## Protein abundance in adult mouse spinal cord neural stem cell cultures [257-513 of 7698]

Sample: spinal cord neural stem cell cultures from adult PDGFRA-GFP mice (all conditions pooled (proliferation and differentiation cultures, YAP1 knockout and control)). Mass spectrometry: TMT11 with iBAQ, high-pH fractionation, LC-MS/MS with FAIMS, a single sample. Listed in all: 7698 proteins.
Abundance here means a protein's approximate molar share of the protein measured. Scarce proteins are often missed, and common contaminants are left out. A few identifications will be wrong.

Rank,Gene,Description,Share (%)
257,Slc35b2,Adenosine 3'-phospho 5'-phosphosulfate transporter 1,0.066
258,Ptbp1,Polypyrimidine tract-binding protein 1,0.065
259,Myl6,Myosin light polypeptide 6,0.065
260,Tagln2,Transgelin-2,0.064
261,Ctsd,Cathepsin D,0.064
262,Hadha,"Trifunctional enzyme subunit alpha, mitochondrial",0.064
263,Cd63,CD63 antigen,0.063
264,Hsp90aa1,Heat shock protein HSP 90-alpha,0.063
265,Sdhc,"Succinate dehydrogenase cytochrome b560 subunit, mitochondrial",0.063
266,Gpm6a,Neuronal membrane glycoprotein M6-a,0.063
267,Hnrnpm,Heterogeneous nuclear ribonucleoprotein M,0.063
268,Pdia6,Protein disulfide-isomerase A6,0.062
269,Arl8a,ADP-ribosylation factor-like protein 8A,0.062
270,Atp1a2,Sodium/potassium-transporting ATPase subunit alpha-2,0.061
271,U2af2,Splicing factor U2AF 65 kDa subunit,0.061
272,Ndufs7,"NADH dehydrogenase [ubiquinone] iron-sulfur protein 7, mitochondrial",0.06
273,Acadl,"Long-chain specific acyl-CoA dehydrogenase, mitochondrial",0.06
274,Snx3,Sorting nexin-3,0.06
275,Atp5po,"ATP synthase peripheral stalk subunit OSCP, mitochondrial",0.059
276,Pdia3,Protein disulfide-isomerase A3,0.059
277,Ncald,Neurocalcin-delta,0.059
278,S100b,Protein S100-B,0.058
279,Idh2,"Isocitrate dehydrogenase [NADP], mitochondrial",0.058
280,Cct2,T-complex protein 1 subunit beta,0.058
281,Rap1b,Ras-related protein Rap-1b,0.058
282,Calu,Calumenin,0.058
283,Tbca,Tubulin-specific chaperone A,0.058
284,Ddah1,"N(G),N(G)-dimethylarginine dimethylaminohydrolase 1",0.058
285,Spcs1,Signal peptidase complex subunit 1,0.057
286,Anp32b,Acidic leucine-rich nuclear phosphoprotein 32 family member B,0.057
287,Npc2,NPC intracellular cholesterol transporter 2,0.057
288,Psma5,Proteasome subunit alpha type-5,0.057
289,Rad23b,UV excision repair protein RAD23 homolog B,0.057
290,Psma1,Proteasome subunit alpha type-1,0.057
291,Ubqln2,Ubiquilin-2,0.056
292,Tpm4,Tropomyosin alpha-4 chain,0.056
293,Trim28,Transcription intermediary factor 1-beta,0.056
294,Cox6b1,Cytochrome c oxidase subunit 6B1,0.055
295,Gnb1,Guanine nucleotide-binding protein G(I)/G(S)/G(T) subunit beta-1,0.055
296,Slc31a1,High affinity copper uptake protein 1,0.055
297,Anxa5,Annexin A5,0.055
298,Ppp1r14b,Protein phosphatase 1 regulatory subunit 14B,0.055
299,Lmnb1,Lamin-B1,0.054
300,Sarnp,SAP domain-containing ribonucleoprotein,0.054
301,Ndufa4,Cytochrome c oxidase subunit NDUFA4,0.053
302,Actr3,Actin-related protein 3,0.053
303,Rpl22l1,Ribosomal protein eL22-like 1,0.052
304,Epdr1,Mammalian ependymin-related protein 1,0.052
305,Clic1,Chloride intracellular channel protein 1,0.052
306,Fkbp4,Peptidyl-prolyl cis-trans isomerase FKBP4,0.051
307,Ssr3,Translocon-associated protein subunit gamma,0.051
308,Prps2,Ribose-phosphate pyrophosphokinase 2,0.051
309,Ahcy,Adenosylhomocysteinase,0.05
310,Slc25a11,Mitochondrial 2-oxoglutarate/malate carrier protein,0.05
311,Elavl1,ELAV-like protein 1,0.05
312,Apoe,Apolipoprotein E,0.049
313,Idh3a,"Isocitrate dehydrogenase [NAD] subunit alpha, mitochondrial",0.049
314,Phb1,Prohibitin 1,0.049
315,Elob,Elongin-B,0.048
316,Sfxn5,Sideroflexin-5,0.048
317,Cltc,Clathrin heavy chain 1,0.048
318,Capza2,F-actin-capping protein subunit alpha-2,0.047
319,Gdi2,Rab GDP dissociation inhibitor beta,0.047
320,Sh3bgrl3,SH3 domain-binding glutamic acid-rich-like protein 3,0.047
321,Eef1d,Elongation factor 1-delta,0.047
322,Ddost,Dolichyl-diphosphooligosaccharide--protein glycosyltransferase 48 kDa subunit,0.047
323,Arpc5l,Actin-related protein 2/3 complex subunit 5-like protein,0.046
324,Ap2s1,AP-2 complex subunit sigma,0.046
325,Purb,Transcriptional regulator protein Pur-beta,0.046
326,Gnai2,Guanine nucleotide-binding protein G(i) subunit alpha-2,0.046
327,Cotl1,Coactosin-like protein,0.045
328,Atp5mg,"ATP synthase F(0) complex subunit g, mitochondrial",0.045
329,Acp1,Low molecular weight phosphotyrosine protein phosphatase,0.045
330,Uba1,Ubiquitin-like modifier-activating enzyme 1,0.045
331,Qdpr,Dihydropteridine reductase,0.045
332,Rpl22,Large ribosomal subunit protein eL22,0.044
333,Tcp1,T-complex protein 1 subunit alpha,0.044
334,Cct5,T-complex protein 1 subunit epsilon,0.044
335,Cyb5r3,NADH-cytochrome b5 reductase 3,0.044
336,Ube2v2,Ubiquitin-conjugating enzyme E2 variant 2,0.044
337,Srsf7,Serine/arginine-rich splicing factor 7,0.043
338,Psmb2,Proteasome subunit beta type-2,0.042
339,Echs1,"Enoyl-CoA hydratase, mitochondrial",0.042
340,Acat1,"Acetyl-CoA acetyltransferase, mitochondrial",0.042
341,Gm2a,Ganglioside GM2 activator,0.042
342,Septin11,Septin-11,0.041
343,Scp2,Sterol carrier protein 2,0.041
344,Adh5,Alcohol dehydrogenase class-3,0.041
345,Fasn,Fatty acid synthase,0.041
346,Psma6,Proteasome subunit alpha type-6,0.041
347,Cyc1,"Cytochrome c1, heme protein, mitochondrial",0.041
348,Psmb7,Proteasome subunit beta type-7,0.041
349,Khsrp,Far upstream element-binding protein 2,0.041
350,Pdcd5,Programmed cell death protein 5,0.041
351,Oat,"Ornithine aminotransferase, mitochondrial",0.041
352,Capzb,F-actin-capping protein subunit beta,0.041
353,Impdh2,Inosine-5'-monophosphate dehydrogenase 2,0.04
354,Dctn2,Dynactin subunit 2,0.04
355,Pa2g4,Proliferation-associated protein 2G4,0.04
356,Uqcrc1,"Cytochrome b-c1 complex subunit 1, mitochondrial",0.04
357,Rpl29,Large ribosomal subunit protein eL29,0.04
358,Psma2,Proteasome subunit alpha type-2,0.04
359,Ssb,Lupus La protein homolog,0.04
360,Sfpq,"Splicing factor, proline- and glutamine-rich",0.04
361,Psma3,Proteasome subunit alpha type-3,0.04
362,Arl6ip5,PRA1 family protein 3,0.039
363,H1-3,Histone H1.3,0.039
364,Glul,Glutamine synthetase,0.039
365,Ywhag,14-3-3 protein gamma,0.039
366,Ppp2r1a,Serine/threonine-protein phosphatase 2A 65 kDa regulatory subunit A alpha isoform,0.039
367,Septin9,Septin-9,0.038
368,Slc25a18,Mitochondrial glutamate carrier 2,0.038
369,Kars1,Lysine--tRNA ligase,0.038
370,Psmd3,26S proteasome non-ATPase regulatory subunit 3,0.038
371,Mcm6,DNA replication licensing factor MCM6,0.038
372,Rps20,Small ribosomal subunit protein uS10,0.038
373,Ube2i,SUMO-conjugating enzyme UBC9,0.038
374,Dars1,"Aspartate--tRNA ligase, cytoplasmic",0.038
375,Hspa4,Heat shock 70 kDa protein 4,0.038
376,Gng12,Guanine nucleotide-binding protein G(I)/G(S)/G(O) subunit gamma-12,0.038
377,Npepps,Puromycin-sensitive aminopeptidase,0.038
378,Qki,KH domain-containing RNA-binding protein QKI,0.038
379,Pdia4,Protein disulfide-isomerase A4,0.038
380,Vamp3,Vesicle-associated membrane protein 3,0.037
381,Txnl1,Thioredoxin-like protein 1,0.037
382,Mapre1,Microtubule-associated protein RP/EB family member 1,0.037
383,Sod2,"Superoxide dismutase [Mn], mitochondrial",0.037
384,Cpne3,Copine-3,0.036
385,Aldh2,"Aldehyde dehydrogenase, mitochondrial",0.036
386,Capza1,F-actin-capping protein subunit alpha-1,0.036
387,Acyp1,Acylphosphatase-1,0.036
388,Pdhb,"Pyruvate dehydrogenase E1 component subunit beta, mitochondrial",0.036
389,Ganab,Neutral alpha-glucosidase AB,0.036
390,Ppp2ca,Serine/threonine-protein phosphatase 2A catalytic subunit alpha isoform,0.036
391,Tufm,"Elongation factor Tu, mitochondrial",0.036
392,Snrpd1,Small nuclear ribonucleoprotein Sm D1,0.036
393,Psmc4,26S proteasome regulatory subunit 6B,0.035
394,Lsm6,U6 snRNA-associated Sm-like protein LSm6,0.035
395,Fubp1,Far upstream element-binding protein 1,0.035
396,Pura,Transcriptional activator protein Pur-alpha,0.035
397,Hsd17b4,Peroxisomal multifunctional enzyme type 2,0.035
398,Mapk1,Mitogen-activated protein kinase 1,0.035
399,Gmfb,Glia maturation factor beta,0.035
400,Dld,"Dihydrolipoyl dehydrogenase, mitochondrial",0.035
401,Kdelr2,ER lumen protein-retaining receptor 2,0.034
402,Bzw1,eIF5-mimic protein 2,0.034
403,Tmed2,Transmembrane emp24 domain-containing protein 2,0.034
404,Skp1,S-phase kinase-associated protein 1,0.034
405,Arpc5,Actin-related protein 2/3 complex subunit 5,0.034
406,Rab5c,Ras-related protein Rab-5C,0.034
407,Erp44,Endoplasmic reticulum resident protein 44,0.034
408,Scamp2,Secretory carrier-associated membrane protein 2,0.034
409,Rtn1,Reticulon-1,0.033
410,Lap3,Cytosol aminopeptidase,0.033
411,Dynlt1,Dynein light chain Tctex-type 1,0.033
412,Tma7,Translation machinery-associated protein 7,0.033
413,Sae1,SUMO-activating enzyme subunit 1,0.033
414,Srp14,Signal recognition particle 14 kDa protein,0.033
415,Kpnb1,Importin subunit beta-1,0.033
416,Acly,ATP-citrate synthase,0.033
417,Psmb4,Proteasome subunit beta type-4,0.033
418,Rpl21,Large ribosomal subunit protein eL21,0.033
419,Ube2l3,Ubiquitin-conjugating enzyme E2 L3,0.033
420,Cat,Catalase,0.033
421,Uqcrq,Cytochrome b-c1 complex subunit 8,0.033
422,Ugp2,UTP--glucose-1-phosphate uridylyltransferase,0.033
423,Hsd17b12,Very-long-chain 3-oxoacyl-CoA reductase,0.033
424,Prpf19,Pre-mRNA-processing factor 19,0.033
425,Rcn1,Reticulocalbin-1,0.033
426,Dstn,Destrin,0.033
427,Sdhb,"Succinate dehydrogenase [ubiquinone] iron-sulfur subunit, mitochondrial",0.032
428,Spcs2,Signal peptidase complex subunit 2,0.032
429,Mat2a,S-adenosylmethionine synthase isoform type-2,0.032
430,Vps29,Vacuolar protein sorting-associated protein 29,0.032
431,Eif2s3x/Eif2s3y,"Eukaryotic translation initiation factor 2 subunit 3, X-linked",0.032
432,Rps29,Small ribosomal subunit protein uS14,0.031
433,Pgd,"6-phosphogluconate dehydrogenase, decarboxylating",0.031
434,Mtch2,Mitochondrial carrier homolog 2,0.031
435,Psmd14,26S proteasome non-ATPase regulatory subunit 14,0.031
436,Lrrc59,Leucine-rich repeat-containing protein 59,0.031
437,Fabp5,Fatty acid-binding protein 5,0.031
438,Akr1b1,Aldo-keto reductase family 1 member B1,0.031
439,Hp1bp3,Heterochromatin protein 1-binding protein 3,0.031
440,Matr3,Matrin-3,0.031
441,Ilk,Scaffold protein ILK,0.031
442,Wdr1,WD repeat-containing protein 1,0.031
443,Eif2s1,Eukaryotic translation initiation factor 2 subunit 1,0.031
444,Hnrnpa3,Heterogeneous nuclear ribonucleoprotein A3,0.031
445,Fdps,Farnesyl pyrophosphate synthase,0.031
446,Psmd1,26S proteasome non-ATPase regulatory subunit 1,0.031
447,Ifitm3,Interferon-induced transmembrane protein 3,0.03
448,St13,Hsc70-interacting protein,0.03
449,Gsta4,Glutathione S-transferase A4,0.03
450,Psmc6,26S proteasome regulatory subunit 10B,0.03
451,Psmb6,Proteasome subunit beta type-6,0.03
452,Lsm3,U6 snRNA-associated Sm-like protein LSm3,0.03
453,Prdx3,"Thioredoxin-dependent peroxide reductase, mitochondrial",0.03
454,Fgf1,Fibroblast growth factor 1,0.03
455,Lasp1,LIM and SH3 domain protein 1,0.03
456,Cnn3,Calponin-3,0.03
457,Ahsa1,Activator of 90 kDa heat shock protein ATPase homolog 1,0.03
458,Tmed10,Transmembrane emp24 domain-containing protein 10,0.03
459,Ybx1,Y-box-binding protein 1,0.029
460,Ube2d3,Ubiquitin-conjugating enzyme E2 D3,0.029
461,Cttn,Src substrate cortactin,0.029
462,Rcc2,Protein RCC2,0.029
463,Ctbp1,C-terminal-binding protein 1,0.029
464,Nudt21,Cleavage and polyadenylation specificity factor subunit 5,0.029
465,Sec61b,Protein transport protein Sec61 subunit beta,0.029
466,Lsm5,U6 snRNA-associated Sm-like protein LSm5,0.029
467,Get3,ATPase GET3,0.029
468,Septin2,Septin-2,0.029
469,RTRAF,"RNA transcription, translation and transport factor protein",0.029
470,Srm,Spermidine synthase,0.029
471,Dlst,"Dihydrolipoyllysine-residue succinyltransferase component of 2-oxoglutarate dehydrogenase complex, mitochondrial",0.029
472,Syncrip,Heterogeneous nuclear ribonucleoprotein Q,0.029
473,Rbm3,RNA-binding protein 3,0.028
474,Pgm1,Phosphoglucomutase-1,0.028
475,Pgrmc2,Membrane-associated progesterone receptor component 2,0.028
476,Hadh,"Hydroxyacyl-coenzyme A dehydrogenase, mitochondrial",0.028
477,Psmc5,26S proteasome regulatory subunit 8,0.028
478,Psmd8,26S proteasome non-ATPase regulatory subunit 8,0.028
479,Rpl23a,Large ribosomal subunit protein uL23,0.028
480,Snrpg,Small nuclear ribonucleoprotein G,0.028
481,Myh9,Myosin-9,0.028
482,Snd1,Staphylococcal nuclease domain-containing protein 1,0.028
483,Ddah2,Putative hydrolase DDAH2,0.028
484,Pdha1,"Pyruvate dehydrogenase E1 component subunit alpha, somatic form, mitochondrial",0.028
485,Eif4a3,Eukaryotic initiation factor 4A-III,0.028
486,Nsfl1c,NSFL1 cofactor p47,0.027
487,Eny2,Transcription and mRNA export factor ENY2,0.027
488,Ppp3ca,Protein phosphatase 3 catalytic subunit alpha,0.027
489,Snrnp70,U1 small nuclear ribonucleoprotein 70 kDa,0.027
490,Rps10,Small ribosomal subunit protein eS10,0.027
491,Sdha,"Succinate dehydrogenase [ubiquinone] flavoprotein subunit, mitochondrial",0.027
492,Mthfd1,"C-1-tetrahydrofolate synthase, cytoplasmic",0.027
493,Cetn3,Centrin-3,0.027
494,Idh3g,"Isocitrate dehydrogenase [NAD] subunit gamma 1, mitochondrial",0.027
495,Rab2a,Ras-related protein Rab-2A,0.027
496,Hmgb2,High mobility group protein B2,0.027
497,Immt,MICOS complex subunit Mic60,0.027
498,Pdcd6,Programmed cell death protein 6,0.027
499,Arpc2,Actin-related protein 2/3 complex subunit 2,0.027
500,Itgb1,Integrin beta-1,0.027
501,Scd2,Stearoyl-CoA desaturase 2,0.027
502,Ndrg2,Protein NDRG2,0.027
503,Sfxn1,Sideroflexin-1,0.027
504,Myef2,Myelin expression factor 2,0.026
505,Cox4i1,"Cytochrome c oxidase subunit 4 isoform 1, mitochondrial",0.026
506,Cmpk1,UMP-CMP kinase,0.026
507,Tpd52l2,Tumor protein D54,0.026
508,Sec11a,Signal peptidase complex catalytic subunit SEC11A,0.026
509,Psmc1,26S proteasome regulatory subunit 4,0.026
510,Ddx42,ATP-dependent RNA helicase DDX42,0.026
511,Tardbp,TAR DNA-binding protein 43,0.026
512,Prkcsh,Glucosidase 2 subunit beta,0.026
513,Hmgn1,Non-histone chromosomal protein HMG-14,0.026